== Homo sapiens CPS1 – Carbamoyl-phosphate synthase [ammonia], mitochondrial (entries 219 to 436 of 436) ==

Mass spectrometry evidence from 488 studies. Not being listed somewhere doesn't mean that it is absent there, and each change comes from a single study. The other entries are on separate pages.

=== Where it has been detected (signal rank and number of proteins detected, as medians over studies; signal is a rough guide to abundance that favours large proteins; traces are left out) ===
- MEG-01 cells [#3800 of 7300 (2 studies, 2800 to 4800)]
- GP2d cells [#3600 of 6700 (1 study)]
- blood neutrophils [#3100 of 5000 (1 study)]
- A1847 cells [#3000 of 4400 (1 study)]
- cancer cell lines [#3600 of 6600 (1 study)]
- PC-3 cells [#3900 of 7600 (3 studies, 2400 to 4400)]
- THP-1 cells [#3600 of 6400 (3 studies, 260 to 4900)]
- GAMG cells [#3700 of 6600 (1 study)]
- 2-cell embryo [#3500 of 6100 (1 study)]
- bone marrow mesenchymal stem cells [#3800 of 7100 (1 study)]
- fibroblasts [#3700 of 6800 (3 studies, 2900 to 4700)]
- Burkitt lymphoma tumor [#3200 of 4900 (1 study)]
- colorectal adenoma [#3600 of 6300 (2 studies, 2700 to 4500)]
- giant cell tumor of bone cells [#3800 of 7000 (1 study)]
- iPSC-derived midbrain progenitor cells [#3700 of 6700 (1 study)]
- renal proximal tubular epithelial cells [#4000 of 7500 (1 study)]
- stem cell-derived cerebral organoids [#3500 of 5600 (1 study)]
- kidney [#3700 of 6400 (1 study)]
- HEK293 Flp-In cells [#4300 of 8400 (1 study)]
- Calu-3 cells (Homo sapiens with Severe acute respiratory syndrome coronavirus 2) [#4100 of 7400 (1 study)]
- DKFZ-BT66 cells [#3600 of 5700 (1 study)]
- cultured adipocytes [#3700 of 6000 (1 study)]
- HUVEC-CS cells [#3700 of 5900 (1 study)]
- Ewing sarcoma cells [#4100 of 7300 (1 study)]
- ovarian tumor [#4200 of 7300 (1 study)]
- GSC456 glioblastoma stem cells [#4100 of 7000 (1 study)]
- NCI-H1975 cells [#4400 of 7900 (1 study)]
- Calu-3 cells [#4200 of 7400 (1 study)]
- renal proximal tubular epithelial cells (Homo sapiens with BK polyomavirus) [#4300 of 7500 (1 study)]
- differentiated neural progenitor cells [#3800 of 5900 (1 study)]
- enteroids [#3900 of 6300 (1 study)]
- LNCaP AI cells [#4100 of 6700 (1 study)]
- A431 cells [#4400 of 8000 (2 studies, 4200 to 4700)]
- SNU-423 cells [#4000 of 6600 (1 study)]
- VL-17A cells [#3900 of 6100 (1 study)]
- U1 cells (Homo sapiens with Human immunodeficiency virus 1) [#4000 of 6400 (1 study)]
- SK-MEL-2 cells [#4100 of 6600 (1 study)]
- MDA-MB-231 cells [#3900 of 5700 (8 studies, middle half 1800 to 4700)]
- osteoblasts [#4300 of 7100 (1 study)]
- mesenchymal stem cells [#4100 of 6300 (1 study)]
- germinal vesicle oocytes [#4100 of 6000 (1 study)]
- MM.1S cells [#4600 of 7600 (2 studies, 3800 to 5400)]
- LPS141 cells [#4400 of 6600 (1 study)]
- U937 cells [#4300 of 6400 (1 study)]
- CD4+ T cells [#4800 of 7700 (1 study)]
- iPSC-derived dopaminergic neurons [#5100 of 8800 (1 study)]
- BLM cells [#4800 of 7700 (1 study)]
- MDA-MB-468 cells [#5700 of 11000 (1 study)]
- OV81.2 cells [#4700 of 7200 (1 study)]
- RKO cells [#4800 of 7300 (1 study)]
- Flp-In T-REx 293 cells [#5100 of 8300 (1 study)]
- OV231 cells [#4800 of 7200 (1 study)]
- osteosarcoma cells [#4800 of 7100 (1 study)]
- T-ALL cells [#5000 of 7500 (1 study)]
- BT-20 cells [#5200 of 8100 (1 study)]
- medulloblastoma [#4900 of 7200 (1 study)]
- SNU-C5 cells (Homo sapiens with Escherichia coli) [#6300 of 9100 (1 study)]

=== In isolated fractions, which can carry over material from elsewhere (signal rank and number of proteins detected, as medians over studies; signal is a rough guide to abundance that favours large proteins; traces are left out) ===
- liver, low-speed pellet [#1 of 3600 (1 study)]
- liver, microsomes [#8 of 3800 (1 study)]
- liver, RIPA-insoluble fraction [#10 of 1600 (1 study)]
- liver, S9 fraction [#10 of 850 (1 study)]
- liver, RIPA-soluble fraction [#20 of 2200 (1 study)]
- liver, mitochondria [#13 of 480 (1 study)]
- primary hepatocytes, culture medium [#33 of 870 (1 study)]
- HepG2 cells, mitochondria [#99 of 1700 (1 study)]
- carotid atherosclerotic plaque, extracellular vesicles [#96 of 900 (1 study)]
- aortic valve, extracellular vesicles [#96 of 900 (1 study)]
- PANC-1 cells, cell surface [#150 of 1400 (1 study)]
- PC-3 cells, membranes [#280 of 4600 (1 study)]
- U2OS cells, mitochondria [#200 of 2100 (1 study)]
- iPSC-derived cortical neurons, insoluble fraction [#300 of 3200 (1 study)]
- cerebral organoids, extracellular vesicles [#200 of 1300 (1 study)]
- iPSC-derived astrocytes, extracellular vesicles [#480 of 3600 (1 study)]
- A549 cells, early endosomes (Homo sapiens with Influenza A virus) [#790 of 7400 (1 study)]
- T47D cells, mitochondria [#420 of 2100 (1 study)]
- A549 cells, late endosomes (Homo sapiens with Influenza A virus) [#790 of 7200 (1 study)]
- kidney organoids, cellular fraction [#630 of 4100 (1 study)]
- SH-SY5Y cells, mitochondria [#590 of 3000 (1 study)]
- blood plasma, depleted of abundant proteins [#660 of 3100 (2 studies, 190 to 1100)]
- iPSC-derived astrocytes, extracellular vesicles (Homo sapiens with JC polyomavirus) [#730 of 3600 (1 study)]
- angular gyrus, sarkosyl-insoluble fraction [#780 of 4000 (1 study)]
- HEK293T cells, mitochondria [#690 of 2700 (1 study)]
- MCF-12F cells, mitochondria [#610 of 2100 (1 study)]
- amniotic fluid, extracellular vesicles [#980 of 4100 (2 studies, 850 to 1100)]

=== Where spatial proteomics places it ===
- mitochondrion [U2OS cells, NCI-H1975 cells, HEK293 cells, iNeurons, A549 cells]

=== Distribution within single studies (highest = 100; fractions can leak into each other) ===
- biliary tract cancer cell lines 100, soft tissue cancer cell lines 73, autonomic ganglia cancer cell lines 73, thyroid cancer cells 57, down to haematopoietic and lymphoid cancer cell lines 16
- SK-BR-3 cells 100, LCC2 cells 16, HCC1569 cells 11, HCC1954 cells 9, down to HCC1187 cells 7
- MDA-MB-453 cells 100, MDA-MB-231 cells 27, HCC1937 cells 20, HCC2157 cells 19, down to MDA-MB-468 cells 16
- hepatocytes 100, Kupffer cells 11, hepatic stellate cells 1, liver sinusoidal endothelial cells 1
- embryoid bodies 100, induced pluripotent stem cells 56, foreskin fibroblasts 32
- induced pluripotent stem cells 100, HT-29 cells 7, RKO cells 4
- embryoid bodies 100, embryonic stem cells 50, foreskin fibroblasts 43
- embryoid bodies 100, embryonic stem cells 65, foreskin fibroblasts 54
- RPMI-7951 cells 100, SH-4 cells 81, A375 cells 69, G-361 cells 65, down to SK-MEL-1 cells 16
- 697 cells 100, NALM-6 cells 93, NALL-1 cells 85, RPMI-8402 cells 58, down to PEER cells 8
- KYSE-270 cells 100, TT cells 1, COR-L24 cells 1
- SK-N-AS cells 100, CAL-33 cells 64, HEK293T cells 51, Jurkat cells 16
- PLC/PRF/5 cells 100, HuH-1 cells 2, HuH-6 cells 1, PH5CH hepatocytes 1, down to SNU-387 cells 1
- NCI-H2030 cells 100, NCI-H1975 cells 3, SK-MEL-2 cells 3, A431 cells 3, down to K562 cells 1
- MIA PaCa-2 cells 100, HPAC cells 5, Panc 10.05 cells 5
- A549 cells 100, HepG2 cells 29, U2OS cells 15, HEK293 cells 12, down to K562 cells 1
- PLC/PRF/5 cells 100, HuH-1 cells 2, Huh-6 cells 1, PH5CH cells 1, down to SNU-387 cells 1
- NCI-H1437 cells culture medium 100, NCI-H1975 cells culture medium 35, NCI-H23 cells culture medium 20
- fractions of neural stem cells: cytosol 100, whole 93, nucleus 22
- fractions of HEK293T cells: SEC61b-positive ER membrane vesicles 100, microsomes 39, whole 37
- fractions of MDA-MB-231 cells: motile vesicles 100, blebbisomes 43, large extracellular vesicles 41, small extracellular vesicles 22

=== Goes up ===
- 6 Gy irradiation (48 h) vs untreated, in PBRM1 knockout cells, in human 1BR3-hTERT immortalized fibroblasts: 1.3-fold (n=2)
- differentiated cells vs stem cells, in differentiated epithelial cells of human colon organoids grown in vitro vs stem cells of human colon organoids grown in vitro: 1.9-fold (n=3)
- Torin vs DMSO, in cultured human cells (FamB set): 1.4-fold (n=4)
- embryoid bodies vs iPSCs, in embryoid bodies differentiated from human hi12 iPSCs vs human hi12 induced pluripotent stem cells: 1.8-fold (n=3)
- embryoid body differentiation vs undifferentiated stem cells, in embryoid bodies differentiated from human H9 embryonic stem cells vs human H9 embryonic stem cells: 2-fold (n=3)
- embryoid body differentiation vs undifferentiated stem cells, in embryoid bodies differentiated from human HS980 embryonic stem cells vs human HS980 embryonic stem cells: 1.5-fold (n=3)
- DAP5 shRNA knockdown vs non-targeting shRNA, in human H9 embryonic stem cells grown on Matrigel after passage on mouse feeder fibroblasts: 3.2-fold (n=4)
- gefitinib-resistant HCC827/GR vs parental HCC827, in human HCC827 lung adenocarcinoma cells: 1.7-fold (n=3)
- MRPS31 knockout vs wild type, in human HEK293 cells: 2.7-fold (n=4)
- ATP5F1B knockout vs wild type, in human HEK293 cells: 2.8-fold (n=3)
- hypoxia (1% O2, 1 week) vs normoxia (21% O2), in human HEK293 wild-type cells: 3.8-fold (n=3)
- chronic heat stress 39 °C for 1 day vs 37 °C, Hsp90α knockout, in human HEK293T cells: 1.5-fold (n=3)
- chronic heat stress 39 °C for 4 days vs 37 °C, Hsp90α knockout, in human HEK293T cells: 1.8-fold (n=3)
- day 12 of HC3X differentiation vs day 0 undifferentiated, in human induced pluripotent stem cells undergoing hepatogenic differentiation: 15-fold (n=4)
- DMAG-17 (3 days) vs untreated, in proliferative early-passage human IMR90 lung fibroblasts: 1.8-fold (n=3)
- serum starvation (0.01% FBS, 1 day) vs complete medium, in proliferative early-passage human IMR90 lung fibroblasts: 1.6-fold (n=3)
- replicative senescent vs proliferative cells, in human IMR90 lung fibroblasts: 1.8-fold (n=4)
- Ngn2-induced neurons (18 days) vs hiPSCs, in human hiPSC-derived Ngn2-induced neurons vs human hiPSCs: 2.9-fold (n=2)
- day 2 vs day 0 of neuronal differentiation, in H9 human embryonic stem cells differentiating into induced neurons by NGN2 induction: 1.9-fold (n=2)
- day 4 vs day 0 of neuronal differentiation, in H9 human embryonic stem cells differentiating into induced neurons by NGN2 induction: 2.5-fold (n=2)
- day 6 vs day 0 of neuronal differentiation, in H9 human embryonic stem cells differentiating into induced neurons by NGN2 induction: 3.2-fold (n=2)
- day 8 vs day 0 of neuronal differentiation, in H9 human embryonic stem cells differentiating into induced neurons by NGN2 induction: 3.6-fold (n=2); this study has 2 more such comparisons
- day 7 of neuronal induction vs undifferentiated iPSCs, in human iPSC-derived cells carrying doxycycline-inducible NGN2, cultured feeder-free: 2.1-fold (n=3)
- day 14 of neuronal induction vs undifferentiated iPSCs, in human iPSC-derived cells carrying doxycycline-inducible NGN2, cultured feeder-free: 2.4-fold (n=3)
- iPSC 201B7 vs parental dermal fibroblasts, in human induced pluripotent stem cells 201B7 vs human dermal fibroblasts HDF1388 in culture: 1.6-fold (n=3)
- day 17 of differentiation vs day 0, in human induced pluripotent stem cells differentiated into keratinocytes in culture: 1.9-fold (n=5)
- day 3 of neuronal differentiation vs undifferentiated iPSCs, in human KOLF2.1J iPSCs differentiated into neurons in culture: 3.7-fold (n=5)
- day 7 of neuronal differentiation vs undifferentiated iPSCs, in human KOLF2.1J iPSCs differentiated into neurons in culture: 3.9-fold (n=5)
- day 10 of neuronal differentiation vs undifferentiated iPSCs, in human KOLF2.1J iPSCs differentiated into neurons in culture: 4.1-fold (n=5)
- day 14 of neuronal differentiation vs undifferentiated iPSCs, in human KOLF2.1J iPSCs differentiated into neurons in culture: 3.8-fold (n=5); this study has 2 more such comparisons
- day 3 vs day 0 of doxycycline-induced NGN3 differentiation, in human NGN3-inducible iPSC-derived neurons (NGN3m line) differentiated in culture: 1.9-fold (n=3)
- day 5 vs day 0 of doxycycline-induced NGN3 differentiation, in human NGN3-inducible iPSC-derived neurons (NGN3m line) differentiated in culture: 2.5-fold (n=3)
- day 13 of differentiation vs day 0 iPSCs, in human Ff-I01 iPSCs differentiated into hepatocyte-like cells in 2D culture: 4.3-fold (n=3)
- day 17 of differentiation vs day 0 iPSCs, in human Ff-I01 iPSCs differentiated into hepatocyte-like cells in 2D culture: 140-fold (n=2)
- day 21 of differentiation vs day 0 iPSCs, in human Ff-I01 iPSCs differentiated into hepatocyte-like cells in 2D culture: 180-fold (n=3)
- basal-out suspension culture vs Matrigel culture, both in differentiation medium for 6 days, in human jejunal enteroids derived from adult stem cells: 3.2-fold (n=4)
- apical-out suspension culture vs Matrigel culture, both in differentiation medium for 6 days, in human jejunal enteroids derived from adult stem cells: 3.3-fold (n=4)
- chronic BRAF-inhibitor resistant vs parental, both DMSO-treated, in human K029A melanoma cells: 2.5-fold (n=3)
- differentiation day 1 (24 h) vs proliferating myoblasts (day -1), in immortalized human KM155C25 skeletal muscle satellite cells: 1.5-fold (n=3)
- differentiation day 2 (48 h) vs proliferating myoblasts (day -1), in immortalized human KM155C25 skeletal muscle satellite cells: 1.5-fold (n=3)
- differentiation day 3 (72 h) vs proliferating myoblasts (day -1), in immortalized human KM155C25 skeletal muscle satellite cells: 1.6-fold (n=3)
- differentiation day 4 (96 h) vs proliferating myoblasts (day -1), in immortalized human KM155C25 skeletal muscle satellite cells: 1.9-fold (n=3)
- hepatocellular carcinoma vs intrahepatic cholangiocarcinoma on normal liver, in fresh-frozen tumour tissue from patients with liver or bile duct cancers: 22-fold (n=6)
- day 15 of differentiation vs day 0, wild type, in human LUHMES cells differentiated towards neurons in culture: 3.7-fold (n=3)
- E14 (1 µM, 18 h) vs DMSO, in human MM.1S multiple myeloma cells: 1.6-fold (n=4)
- neural progenitor cells vs pluripotent stem cells, in neural progenitor cells differentiated from human induced pluripotent stem cells vs human induced pluripotent stem cells: 4.4-fold (n=6)
- BCL2 inhibitor (72 h) vs DMSO, in human high-grade serous ovarian cancer cells: 3.2-fold (n=3)
- PRLX-93936 (500 nM, 10 h) vs DMSO, in human PANC-1 pancreatic cancer cells: 1.6-fold (n=3)
- RMC-7977 (24 h) vs DMSO, in human PANC-1 pancreatic cancer cells: 1.6-fold (n=3)
- RMC-7977 (168 h) vs DMSO, in human PANC-1 pancreatic cancer cells: 2.7-fold (n=3)
- day 3 vs day 0 of neuronal induction, 2D culture, in human ReNcell neural stem cells differentiated into neurons: 1.7-fold (n=2)
- day 8 vs day 0 of neuronal induction, 2D culture, in human ReNcell neural stem cells differentiated into neurons: 2.4-fold (n=2)
- day 18 vs day 0 of neuronal induction, 2D culture, in human ReNcell neural stem cells differentiated into neurons: 2.7-fold (n=2)
- day 3 vs day 0 of neuronal induction, 3D culture, in human ReNcell neural stem cells differentiated into neurons: 1.5-fold (n=2); this study has 2 more such comparisons
- differentiation for 10 days vs undifferentiated, wild type, in human SH-SY5Y neuroblastoma cells: 2.6-fold (n=3)
- doxycycline-induced EWSR1-FLI1 knockdown vs untreated, in human SK-ES-1 Ewing sarcoma cells with doxycycline-inducible EWSR1-FLI1 shRNA: 1.8-fold (n=3)
- 4 days vs 0 min of differentiation, in human pluripotent stem cells differentiating into cerebral organoids: 1.8-fold (n=4)
- 8 days vs 0 min of differentiation, in human pluripotent stem cells differentiating into cerebral organoids: 2-fold (n=4)
- DOT1L inhibitor plus EZH2 inhibitor vs DMSO, in human SU-DHL-6 diffuse large B cell lymphoma cells: 1.6-fold (n=4)
- MVA infection (12 h) vs mock-infected (12 h), in PMA-differentiated human THP-1 macrophages: 1.4-fold (n=2)
- MVA infection with cytosine arabinoside (12 h) vs mock-infected (12 h), in PMA-differentiated human THP-1 macrophages: 1.8-fold (n=2)
- 2% DMSO vs N2B27 medium without DMSO, in human naive pluripotent stem cells differentiated in 2D culture toward trophectoderm: 1.5-fold
- temozolomide for 6 days vs untreated, in human U251 glioblastoma cells under continuous temozolomide treatment: 1.5-fold (n=5)

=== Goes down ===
- 22Rv1 prostate cancer cells vs benign RWPE-1 cells, both in MEM, in human 22Rv1 prostate cancer cells vs human RWPE-1 benign prostate epithelial cells: 1.6-fold (n=3)
- MDM2 knockout vs non-targeting control, both infected with SARS-CoV-2, in human A549 lung adenocarcinoma cells expressing ACE2 and H2B-mRFP, infected with SARS-CoV-2: 3.3-fold (n=4)
- term vs second trimester gestation, in extracellular vesicles isolated from human amniotic fluid: 4.6-fold (n=6)
- triple-negative breast tumor vs matched adjacent non-tumor tissue, in surgically resected breast tissue from patients with triple-negative breast cancer: 2.9-fold (n=9)
- hESC-macrophage engraftment vs no macrophages, day 3, in engineered cardiac microtissues from human embryonic stem cell-derived cardiomyocytes and fibroblasts: 2-fold (n=7)
- hESC-macrophage engraftment vs no macrophages, day 14, in engineered cardiac microtissues from human embryonic stem cell-derived cardiomyocytes and fibroblasts: 1.6-fold (n=9)
- cortical organoids (IDMA medium) vs undifferentiated iPSCs, in 10-week cortical organoids differentiated from human induced pluripotent stem cells vs human induced pluripotent stem cells (UCLiOO017-A-1 line): quantified only in iPSC (n=3)
- PIM3 overexpression vs empty vector control, in stably transduced human cultured cells: 3.5-fold (n=3)
- Barrett's esophagus vs normal esophagus, in esophageal biopsies from humans: 3.9-fold (n=5)
- KRAS G12D vs wild-type KRAS expression, in human HEK293 Flp-In T-REx cells with tetracycline-induced KRAS-APEX2 fusion: 1.9-fold (n=3)
- MFN1-FLAG re-expression vs MFN1 knockout, in human HEK293 cells: 1.5-fold (n=5)
- middle-dose deoxynivalenol vs DMSO vehicle, in differentiated human HepaRG hepatocyte-like cells: 2.2-fold (n=4)
- high-dose deoxynivalenol vs DMSO vehicle, in differentiated human HepaRG hepatocyte-like cells: 3.2-fold (n=4)
- HNF4A DNA-binding domain deletion vs wild type, at day 16, in immature hepatocytes (day 16 of differentiation) derived from human embryonic stem cells: 5100-fold (n=4)
- elesclomol with CuCl2 vs vehicle (DMSO), in human HT-1080 fibrosarcoma cells: 1.3-fold (n=3)
- iPSC-derived endothelial cells (day 21) vs undifferentiated iPSCs, in human iPSC-derived endothelial cells vs human induced pluripotent stem cells: 5-fold (n=3)
- day 4 of differentiation vs day 0 iPSCs, in human Ff-I01 iPSCs differentiated into hepatocyte-like cells in 2D culture: 1.5-fold (n=2)
- day 7 of differentiation vs day 0 iPSCs, in human Ff-I01 iPSCs differentiated into hepatocyte-like cells in 2D culture: 1.4-fold (n=3)
- day 9 of differentiation vs day 0 iPSCs, in human Ff-I01 iPSCs differentiated into hepatocyte-like cells in 2D culture: 1.5-fold (n=3)
- hepatocellular carcinoma tumor vs adjacent non-tumor tissue, in liver tissue from patients with hepatocellular carcinoma: 3.8-fold (n=124)
- hepatocellular carcinoma tumor vs matched adjacent non-tumor tissue, in liver tissue of hepatocellular carcinoma patients: 4.3-fold (n=8)
- lymphocyte-rich hepatocellular carcinoma vs adjacent normal tissue, in formalin-fixed paraffin-embedded liver tissue from patients with hepatocellular carcinoma: 2.7-fold (n=13)
- hepatocellular carcinoma tumor vs adjacent non-tumorous liver, in immune cell-depleted cell pellets (tumor, hepatocyte and stromal cells) from liver tissue of patients with hepatocellular carcinoma: 2.1-fold (n=29)
- severe alcohol-related hepatitis vs healthy liver, in RIPA-soluble protein fraction of human liver tissue: 2.1-fold (n=11)
- severe alcohol-related hepatitis vs alcohol-related cirrhosis, in RIPA-insoluble protein fraction of human liver tissue: 1.8-fold (n=11)
- squamous cell carcinoma vs adenocarcinoma, in early-stage non-small cell lung cancer tumours: 1.5-fold (n=32)
- radioresistant vs parental (radiosensitive), in human MDA-MB-231 triple-negative breast cancer cells: 4.2-fold (n=3)
- 48 h after enzymatic dissociation vs undissociated monolayer, in human induced pluripotent stem cell-derived retinal pigment epithelium monolayers: 1.3-fold (n=3)
- palbociclib alone (enlarged) vs palbociclib plus Torin1 for 6 days, in human RPE1 cells arrested in G1 with palbociclib: 1.4-fold (n=3)
- CPSF6 knockdown vs non-silencing control, both at 37 °C, in human U-2 OS osteosarcoma cells: quantified only in control 37 °C (n=4)
- 32 °C vs 37 °C in non-silencing control cells, in human U-2 OS osteosarcoma cells: quantified only in control 37 °C (n=4)

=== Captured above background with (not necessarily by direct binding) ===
- HA-SARS-CoV ORF8 pull-down vs control pull-down, in anti-HA pull-downs from human A549 cells expressing HA-tagged viral proteins: 2.7-fold (n=4)
- NCAP-GFP-His pull-down vs GFP-His alone, both untreated, in anti-His pull-downs from human A549 lung carcinoma cells transfected with GFP-His-tagged constructs: 3.1-fold (n=3)
- N-terminally tagged ATG13 pull-down vs HA-miniTURBO-GFP, in anti-HA affinity purifications from human cells stably expressing HA-tagged constructs: 2.7-fold (n=3)
- BioID2-CLUH vs GFP-BioID2, in streptavidin pull-downs of biotinylated proteins from human HCT116 cells: quantified only in BioID2-CLUH (n=3)
- MTS-APEX2 labelling pull-down vs negative control, in streptavidin pull-downs of biotin-labelled proteins from human HEK293 cells expressing mitochondrial matrix-targeted APEX2: 7.6-fold (n=3)
- His-VHHp62 pull-down vs beads without VHHp62, in anti-His magnetic bead pull-downs from lysates of human Huh7 cells: 2.2-fold (n=3)
- 3D spheroids (tumor-initiating cell enriched) vs 2D culture, in human L3.6sl pancreatic cancer cells: 2.5-fold (n=2)

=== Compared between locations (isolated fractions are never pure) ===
- fibroblasts vs iPSCs, in Homo sapiens: 1.7-fold lower (n=3)
- HCT116 vs HCT15 cells, both with BSA vehicle, in Homo sapiens: quantified only in HCT116 BSA (n=6)
- hepatic stellate cells vs hepatocytes, in Homo sapiens: 210-fold lower (n=3)
- HT-29 cells vs iPSCs, in Homo sapiens: 12-fold lower (n=3)
- Huh-7 Lunet hepatoma cells vs HEK293 cells, in Homo sapiens: quantified only in Huh-7 Lunet (n=4)
- liver sinusoidal endothelial cells vs hepatocytes, in Homo sapiens: 18000-fold lower (n=3)
- MoVes vs small EVs, in extracellular vesicles from human MDA-MB-231 breast cancer cells: 4.4-fold higher (n=3)
- nucleus vs whole cell input, in human neural stem cells: 3.9-fold lower (n=4)
- nucleus vs cytosol, in human neural stem cells: 4.1-fold lower (n=4)
- RKO cells vs iPSCs, in Homo sapiens: 26-fold lower (n=3)

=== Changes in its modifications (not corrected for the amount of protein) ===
- K1183 ubiquitination (GlyGly on lysine) (P31327): serpinc1 overexpression vs control lentivirus, in human HepG2 cells stably transduced with lentivirus: 2.8-fold lower (n=3)